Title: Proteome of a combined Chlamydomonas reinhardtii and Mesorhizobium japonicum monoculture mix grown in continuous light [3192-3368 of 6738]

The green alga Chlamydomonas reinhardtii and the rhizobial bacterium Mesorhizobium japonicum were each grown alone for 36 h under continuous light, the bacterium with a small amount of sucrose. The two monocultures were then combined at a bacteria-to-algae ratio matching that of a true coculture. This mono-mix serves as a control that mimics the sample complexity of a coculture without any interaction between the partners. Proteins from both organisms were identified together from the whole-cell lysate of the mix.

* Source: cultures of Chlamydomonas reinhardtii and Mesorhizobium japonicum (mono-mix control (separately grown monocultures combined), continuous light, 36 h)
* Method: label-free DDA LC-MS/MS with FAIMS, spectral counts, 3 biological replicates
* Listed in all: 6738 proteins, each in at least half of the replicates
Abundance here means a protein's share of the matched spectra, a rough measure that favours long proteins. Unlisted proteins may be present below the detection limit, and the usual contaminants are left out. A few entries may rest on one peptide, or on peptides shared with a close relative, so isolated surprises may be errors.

* CHLRE_13g564400v5 (Uncharacterized protein) from Chlamydomonas reinhardtii [83 ppm]
* WP_044548391.1 (ABC transporter ATP-binding protein) from Mesorhizobium japonicum [83 ppm]
* CHLRE_09g404400v5 (Histone deacetylase complex subunit SAP18) from Chlamydomonas reinhardtii [83 ppm]
* CHLRE_03g195650v5 (Small ribosomal subunit protein uS10 domain-containing protein) from Chlamydomonas reinhardtii [83 ppm]
* WP_010909178.1 (DUF2218 domain-containing protein) from Mesorhizobium japonicum [83 ppm]
* CHLRE_07g347600v5 (DNA repair protein RecN) from Chlamydomonas reinhardtii [83 ppm]
* CHLRE_11g469600v5 (histone deacetylase) from Chlamydomonas reinhardtii [83 ppm]
* CHLRE_07g323600v5 (DUF3119 family protein) from Chlamydomonas reinhardtii [83 ppm]
* glnD (Bifunctional uridylyltransferase/uridylyl-removing enzyme) from Mesorhizobium japonicum [83 ppm]
* CHLRE_10g454250v5 (peptidylprolyl isomerase) from Chlamydomonas reinhardtii [83 ppm]
* WP_010909435.1 (quinone oxidoreductase) from Mesorhizobium japonicum [83 ppm]
* WP_010915579.1 (aldo/keto reductase) from Mesorhizobium japonicum [83 ppm]
* CHLRE_06g291600v5 (ethanolamine kinase) from Chlamydomonas reinhardtii [83 ppm]
* CHLRE_17g739250v5 (Protein kinase domain-containing protein) from Chlamydomonas reinhardtii [83 ppm]
* CHLRE_08g360600v5 (ERD4-related membrane protein) from Chlamydomonas reinhardtii [83 ppm]
* CHLRE_06g273000v5 (Uncharacterized protein) from Chlamydomonas reinhardtii [83 ppm]
* WP_044547465.1 (alpha/beta hydrolase) from Mesorhizobium japonicum [83 ppm]
* CHLRE_12g486209v5 (J domain-containing protein) from Chlamydomonas reinhardtii [83 ppm]
* CHLRE_03g206929v5 (Peptidase M50 domain-containing protein) from Chlamydomonas reinhardtii [83 ppm]
* CHLRE_03g156100v5 (SART-1 family protein) from Chlamydomonas reinhardtii [83 ppm]
* WP_044548471.1 (signal recognition particle-docking protein FtsY) from Mesorhizobium japonicum [83 ppm]
* WP_010915352.1 (NAD(P)/FAD-dependent oxidoreductase) from Mesorhizobium japonicum [83 ppm]
* WP_010910275.1 (lytic murein transglycosylase) from Mesorhizobium japonicum [83 ppm]
* WP_010914345.1 (proline racemase family protein) from Mesorhizobium japonicum [83 ppm]
* CHLRE_04g213100v5 (Uncharacterized protein) from Chlamydomonas reinhardtii [83 ppm]
* CHLRE_17g720500v5 (Calponin-homology (CH) domain-containing protein) from Chlamydomonas reinhardtii [83 ppm]
* CHLRE_09g404201v5 (Pherophorin domain-containing protein) from Chlamydomonas reinhardtii [83 ppm]
* WP_044548743.1 (bifunctional folylpolyglutamate synthase/dihydrofolate synthase) from Mesorhizobium japonicum [83 ppm]
* WP_010912523.1 (polyhydroxyalkanoate depolymerase) from Mesorhizobium japonicum [83 ppm]
* rplD (Large ribosomal subunit protein uL4) from Mesorhizobium japonicum [83 ppm]
* CHLRE_36g759747v5 (Uncharacterized protein) from Chlamydomonas reinhardtii [83 ppm]
* CHLRE_05g234661v5 (AAA+ ATPase domain-containing protein) from Chlamydomonas reinhardtii [77 ppm]
* CHLRE_07g340850v5 (Uncharacterized protein) from Chlamydomonas reinhardtii [77 ppm]
* CHLRE_16g691550v5 (Uncharacterized protein) from Chlamydomonas reinhardtii [77 ppm]
* CHLRE_02g103550v5 (Uncharacterized protein) from Chlamydomonas reinhardtii [77 ppm]
* CHLRE_12g531150v5 (Ribokinase) from Chlamydomonas reinhardtii [77 ppm]
* CHLRE_05g234665v5 (Beta-adaptin appendage C-terminal subdomain domain-containing protein) from Chlamydomonas reinhardtii [77 ppm]
* CHLRE_16g667850v5 (Deoxyuridine 5'-triphosphate nucleotidohydrolase) from Chlamydomonas reinhardtii [77 ppm]
* CHLRE_01g011400v5 (Uncharacterized protein) from Chlamydomonas reinhardtii [77 ppm]
* CHLRE_07g347100v5 (glucose-6-phosphate 1-epimerase) from Chlamydomonas reinhardtii [77 ppm]
* CHLRE_02g119900v5 (Peptidase C1A papain C-terminal domain-containing protein) from Chlamydomonas reinhardtii [77 ppm]
* purQ (Phosphoribosylformylglycinamidine synthase subunit PurQ) from Mesorhizobium japonicum [77 ppm]
* CHLRE_06g273750v5 (ABC transporter domain-containing protein) from Chlamydomonas reinhardtii [77 ppm]
* CHLRE_12g490250v5 (Uncharacterized protein) from Chlamydomonas reinhardtii [77 ppm]
* CHLRE_12g524100v5 (MIF4G domain-containing protein) from Chlamydomonas reinhardtii [77 ppm]
* CHLRE_06g278215v5 (3-hydroxyisobutyryl-CoA hydrolase) from Chlamydomonas reinhardtii [77 ppm]
* CHLRE_10g456300v5 (Uncharacterized protein) from Chlamydomonas reinhardtii [77 ppm]
* hisZ (ATP phosphoribosyltransferase regulatory subunit) from Mesorhizobium japonicum [77 ppm]
* CHLRE_17g705850v5 (PUA domain-containing protein) from Chlamydomonas reinhardtii [77 ppm]
* queA (S-adenosylmethionine:tRNA ribosyltransferase-isomerase) from Mesorhizobium japonicum [77 ppm]
* CHLRE_10g419500v5 (Uncharacterized protein) from Chlamydomonas reinhardtii [77 ppm]
* CHLRE_12g520350v5 (Aldehyde dehydrogenase domain-containing protein) from Chlamydomonas reinhardtii [77 ppm]
* WP_010914701.1 (ABC transporter substrate-binding protein) from Mesorhizobium japonicum [77 ppm]
* WP_010912253.1 (3-hydroxyacyl-CoA dehydrogenase NAD-binding domain-containing protein) from Mesorhizobium japonicum [77 ppm]
* WP_244420661.1 (DUF995 domain-containing protein) from Mesorhizobium japonicum [77 ppm]
* CHLRE_09g390350v5 (Protein-tyrosine sulfotransferase) from Chlamydomonas reinhardtii [77 ppm]
* CHLRE_03g145887v5 (Sec-independent protein translocase protein TatC) from Chlamydomonas reinhardtii [77 ppm]
* CHLRE_02g093350v5 (Uncharacterized protein) from Chlamydomonas reinhardtii [77 ppm]
* CHLRE_09g400400v5 (ER membrane protein complex subunit 3) from Chlamydomonas reinhardtii [77 ppm]
* WP_044547282.1 (PAS domain S-box protein) from Mesorhizobium japonicum [77 ppm]
* CHLRE_16g671100v5 (COP9 signalosome complex subunit 3) from Chlamydomonas reinhardtii [77 ppm]
* WP_010915833.1 (P-type DNA transfer ATPase VirB11) from Mesorhizobium japonicum [77 ppm]
* CHLRE_07g333500v5 (Uncharacterized protein) from Chlamydomonas reinhardtii [77 ppm]
* CHLRE_08g383050v5 (AB hydrolase-1 domain-containing protein) from Chlamydomonas reinhardtii [77 ppm]
* CHLRE_13g571150v5 (Mitochondrial NADH:ubiquinone oxidoreductase 10 kDa subunit) from Chlamydomonas reinhardtii [77 ppm]
* CHLRE_16g686650v5 (E3 UFM1-protein ligase 1 homolog) from Chlamydomonas reinhardtii [77 ppm]
* CHLRE_05g241100v5 (Uncharacterized protein) from Chlamydomonas reinhardtii [77 ppm]
* CHLRE_01g028101v5 (Uncharacterized protein) from Chlamydomonas reinhardtii [77 ppm]
* CHLRE_14g625625v5 (AAA+ ATPase domain-containing protein) from Chlamydomonas reinhardtii [77 ppm]
* CHLRE_10g465900v5 (cyclin-dependent kinase) from Chlamydomonas reinhardtii [77 ppm]
* CHLRE_09g402750v5 (Conserved oligomeric Golgi complex subunit 2) from Chlamydomonas reinhardtii [77 ppm]
* CHLRE_07g313500v5 (Uncharacterized protein) from Chlamydomonas reinhardtii [77 ppm]
* CHLRE_12g484350v5 (CBS domain-containing protein) from Chlamydomonas reinhardtii [77 ppm]
* CHLRE_06g269100v5 (N-acetyltransferase domain-containing protein) from Chlamydomonas reinhardtii [77 ppm]
* ispE (4-diphosphocytidyl-2-C-methyl-D-erythritol kinase) from Mesorhizobium japonicum [77 ppm]
* CHLRE_06g278500v5 (tRNA (guanine(9)-N(1))-methyltransferase) from Chlamydomonas reinhardtii [77 ppm]
* CHLRE_02g141550v5 (Lon N-terminal domain-containing protein) from Chlamydomonas reinhardtii [77 ppm]
* CHLRE_01g016900v5 (Uncharacterized protein) from Chlamydomonas reinhardtii [77 ppm]
* CHLRE_05g247400v5 (Rhodanese domain-containing protein) from Chlamydomonas reinhardtii [77 ppm]
* CHLRE_09g412150v5 (Pentacotripeptide-repeat region of PRORP domain-containing protein) from Chlamydomonas reinhardtii [77 ppm]
* CHLRE_05g232752v5 (Uncharacterized protein) from Chlamydomonas reinhardtii [77 ppm]
* CHLRE_17g721950v5 (RBR-type E3 ubiquitin transferase) from Chlamydomonas reinhardtii [77 ppm]
* CHLRE_08g371450v5 (Coatomer subunit zeta) from Chlamydomonas reinhardtii [77 ppm]
* CHLRE_13g567750v5 (Pre-mRNA-splicing factor 18) from Chlamydomonas reinhardtii [77 ppm]
* CHLRE_09g388282v5 (Small ribosomal subunit protein bS18c) from Chlamydomonas reinhardtii [77 ppm]
* CHLRE_03g196950v5 (ADP-ribosylglycohydrolase) from Chlamydomonas reinhardtii [77 ppm]
* CHLRE_12g531400v5 (Nephrocystin-4) from Chlamydomonas reinhardtii [77 ppm]
* CHLRE_12g503950v5 (CRAL-TRIO domain-containing protein) from Chlamydomonas reinhardtii [77 ppm]
* CHLRE_09g396900v5 (NAD(+) diphosphatase) from Chlamydomonas reinhardtii [77 ppm]
* CHLRE_09g400478v5 (1-phosphatidylinositol-4-phosphate 5-kinase) from Chlamydomonas reinhardtii [77 ppm]
* CHLRE_09g406000v5 (BPL/LPL catalytic domain-containing protein) from Chlamydomonas reinhardtii [77 ppm]
* WP_010909956.1 (sugar kinase) from Mesorhizobium japonicum [77 ppm]
* CHLRE_12g549050v5 (Strictosidine synthase conserved region domain-containing protein) from Chlamydomonas reinhardtii [77 ppm]
* CHLRE_03g182750v5 (Phospholipase B-like) from Chlamydomonas reinhardtii [77 ppm]
* CHLRE_11g467556v5 (DAAF9 N-terminal domain-containing protein) from Chlamydomonas reinhardtii [77 ppm]
* CHLRE_03g159950v5 (Uncharacterized protein) from Chlamydomonas reinhardtii [77 ppm]
* CHLRE_12g537050v5 (Uncharacterized protein) from Chlamydomonas reinhardtii [77 ppm]
* CHLRE_17g734644v5 (Squalene monooxygenase) from Chlamydomonas reinhardtii [77 ppm]
* CHLRE_04g223150v5 (RAP domain-containing protein) from Chlamydomonas reinhardtii [77 ppm]
* CHLRE_02g104350v5 (Thioredoxin domain-containing protein) from Chlamydomonas reinhardtii [77 ppm]
* CHLRE_02g095122v5 (peptidylprolyl isomerase) from Chlamydomonas reinhardtii [77 ppm]
* CHLRE_10g456250v5 (Uncharacterized protein) from Chlamydomonas reinhardtii [77 ppm]
* CHLRE_10g434400v5 (PF6 protein) from Chlamydomonas reinhardtii [77 ppm]
* PSAK (Photosystem I reaction center subunit psaK, chloroplastic) from Chlamydomonas reinhardtii [77 ppm]
* CHLRE_10g439000v5 (ABC transporter domain-containing protein) from Chlamydomonas reinhardtii [77 ppm]
* CHLRE_14g615000v5 (Peptide-methionine (R)-S-oxide reductase) from Chlamydomonas reinhardtii [77 ppm]
* atpC (ATP synthase epsilon chain) from Mesorhizobium japonicum [77 ppm]
* CHLRE_16g684750v5 (NADP-dependent oxidoreductase domain-containing protein) from Chlamydomonas reinhardtii [77 ppm]
* CHLRE_12g554750v5 (Ubiquitin-like domain-containing protein) from Chlamydomonas reinhardtii [77 ppm]
* CHLRE_13g581850v5 (Protein kinase domain-containing protein) from Chlamydomonas reinhardtii [77 ppm]
* CHLRE_03g151100v5 (MYND-type domain-containing protein) from Chlamydomonas reinhardtii [77 ppm]
* WP_010911259.1 (histone deacetylase family protein) from Mesorhizobium japonicum [77 ppm]
* CHLRE_11g467766v5 (RNA-splicing ligase RtcB homolog) from Chlamydomonas reinhardtii [77 ppm]
* WP_010909601.1 (ABC transporter ATP-binding protein) from Mesorhizobium japonicum [77 ppm]
* deoA (Thymidine phosphorylase) from Mesorhizobium japonicum [77 ppm]
* CHLRE_10g440450v5 (Photosystem II reaction center Psb28 protein) from Chlamydomonas reinhardtii [77 ppm]
* WP_044550159.1 (3'(2'),5'-bisphosphate nucleotidase CysQ) from Mesorhizobium japonicum [77 ppm]
* CHLRE_02g113700v5 (UVR domain-containing protein) from Chlamydomonas reinhardtii [77 ppm]
* CHLRE_11g467591v5 (G-patch domain-containing protein) from Chlamydomonas reinhardtii [77 ppm]
* CHLRE_50g761397v5 (Pre-PUA domain-containing protein) from Chlamydomonas reinhardtii [77 ppm]
* CHLRE_06g289950v5 (Uncharacterized protein) from Chlamydomonas reinhardtii [77 ppm]
* CHLRE_24g755447v5 (Cwf15/Cwc15 cell cycle control protein) from Chlamydomonas reinhardtii [77 ppm]
* CHLRE_07g356400v5 (GMP phosphodiesterase delta subunit domain-containing protein) from Chlamydomonas reinhardtii [77 ppm]
* CHLRE_11g475450v5 (Ataxin-3 homolog) from Chlamydomonas reinhardtii [77 ppm]
* CHLRE_06g306800v5 (non-specific serine/threonine protein kinase) from Chlamydomonas reinhardtii [77 ppm]
* WP_010909978.1 (ABC transporter ATP-binding protein) from Mesorhizobium japonicum [77 ppm]
* CHLRE_01g070202v5 (Uncharacterized protein) from Chlamydomonas reinhardtii [77 ppm]
* CHLRE_01g031750v5 (RNA-binding protein NOB1) from Chlamydomonas reinhardtii [77 ppm]
* apt (Adenine phosphoribosyltransferase) from Mesorhizobium japonicum [77 ppm]
* CHLRE_09g399300v5 (peptidylprolyl isomerase) from Chlamydomonas reinhardtii [77 ppm]
* CHLRE_17g730250v5 (Uncharacterized protein) from Chlamydomonas reinhardtii [77 ppm]
* WP_044551694.1 (homogentisate 1,2-dioxygenase) from Mesorhizobium japonicum [77 ppm]
* CHLRE_15g636300v5 (CAP-Gly domain-containing protein) from Chlamydomonas reinhardtii [77 ppm]
* CHLRE_13g603850v5 (Uncharacterized protein) from Chlamydomonas reinhardtii [77 ppm]
* CHLRE_12g544752v5 (Uncharacterized protein) from Chlamydomonas reinhardtii [77 ppm]
* CHLRE_04g231026v5 (Chromo domain-containing protein) from Chlamydomonas reinhardtii [77 ppm]
* CHLRE_12g551100v5 (Uncharacterized protein) from Chlamydomonas reinhardtii [77 ppm]
* CHLRE_03g194800v5 (Protein CLP1 homolog) from Chlamydomonas reinhardtii [77 ppm]
* WP_010912735.1 (amidase) from Mesorhizobium japonicum [77 ppm]
* CHLRE_13g575800v5 (indole-3-glycerol-phosphate synthase) from Chlamydomonas reinhardtii [77 ppm]
* WP_010912853.1 (myo-inosose-2 dehydratase) from Mesorhizobium japonicum [77 ppm]
* CHLRE_05g244950v5 (Uncharacterized protein) from Chlamydomonas reinhardtii [77 ppm]
* WP_010913155.1 (FAD-binding oxidoreductase) from Mesorhizobium japonicum [77 ppm]
* CHLRE_06g259800v5 (MI domain-containing protein) from Chlamydomonas reinhardtii [77 ppm]
* CHLRE_10g418400v5 (Smr domain-containing protein) from Chlamydomonas reinhardtii [77 ppm]
* WP_010911117.1 (alpha-hydroxy-acid oxidizing protein) from Mesorhizobium japonicum [77 ppm]
* CHLRE_09g395650v5 (Rieske-like [2Fe-2S] domain-containing protein) from Chlamydomonas reinhardtii [77 ppm]
* CHLRE_16g692751v5 (Uncharacterized protein) from Chlamydomonas reinhardtii [77 ppm]
* CHLRE_14g627900v5 (Splicing factor subunit) from Chlamydomonas reinhardtii [77 ppm]
* CHLRE_01g012500v5 (PRA1 family protein) from Chlamydomonas reinhardtii [77 ppm]
* CHLRE_12g557300v5 (BZIP domain-containing protein) from Chlamydomonas reinhardtii [77 ppm]
* CHLRE_01g048750v5 (PROP1-like PPR domain-containing protein) from Chlamydomonas reinhardtii [77 ppm]
* WP_010910591.1 (serine hydrolase) from Mesorhizobium japonicum [77 ppm]
* WP_044547505.1 (YidB family protein) from Mesorhizobium japonicum [77 ppm]
* CHLRE_01g044400v5 (Uncharacterized protein) from Chlamydomonas reinhardtii [77 ppm]
* CHLRE_14g623000v5 (Uncharacterized protein) from Chlamydomonas reinhardtii [77 ppm]
* CHLRE_13g582201v5 (Nudix hydrolase domain-containing protein) from Chlamydomonas reinhardtii [77 ppm]
* CHLRE_07g349350v5 (Uncharacterized protein) from Chlamydomonas reinhardtii [77 ppm]
* WP_010911099.1 (peptidoglycan editing factor PgeF) from Mesorhizobium japonicum [77 ppm]
* CHLRE_03g183400v5 (Uncharacterized protein) from Chlamydomonas reinhardtii [77 ppm]
* D1BLIC (Cytoplasmic dynein 2 light intermediate chain 1) from Chlamydomonas reinhardtii [77 ppm]
* CHLRE_07g347050v5 (EF-hand domain-containing protein) from Chlamydomonas reinhardtii [77 ppm]
* CHLRE_16g661550v5 (Uncharacterized protein) from Chlamydomonas reinhardtii [77 ppm]
* CHLRE_19g750597v5 (Calcium-dependent protein kinase) from Chlamydomonas reinhardtii [77 ppm]
* CHLRE_09g391282v5 (Uncharacterized protein) from Chlamydomonas reinhardtii [77 ppm]
* CHLRE_17g744997v5 (Uncharacterized protein) from Chlamydomonas reinhardtii [77 ppm]
* ubiE (Ubiquinone/menaquinone biosynthesis C-methyltransferase UbiE) from Mesorhizobium japonicum [77 ppm]
* CHLRE_14g626400v5 (Cytochrome P450) from Chlamydomonas reinhardtii [77 ppm]
* CHLRE_10g463700v5 (Uncharacterized protein) from Chlamydomonas reinhardtii [77 ppm]
* CHLRE_17g721300v5 (Uncharacterized protein) from Chlamydomonas reinhardtii [77 ppm]
* CHLRE_03g156500v5 (Uncharacterized protein) from Chlamydomonas reinhardtii [77 ppm]
* CHLRE_17g718350v5 (Signal recognition particle receptor subunit beta) from Chlamydomonas reinhardtii [77 ppm]
* CHLRE_12g519550v5 (Uncharacterized protein) from Chlamydomonas reinhardtii [77 ppm]
* WP_044548315.1 (zinc-binding dehydrogenase) from Mesorhizobium japonicum [77 ppm]
* CHLRE_01g003550v5 (Rhodanese domain-containing protein) from Chlamydomonas reinhardtii [77 ppm]
* CHLRE_10g435550v5 (Deoxyhypusine hydroxylase) from Chlamydomonas reinhardtii [77 ppm]
* WP_044548390.1 (MoxR family ATPase) from Mesorhizobium japonicum [77 ppm]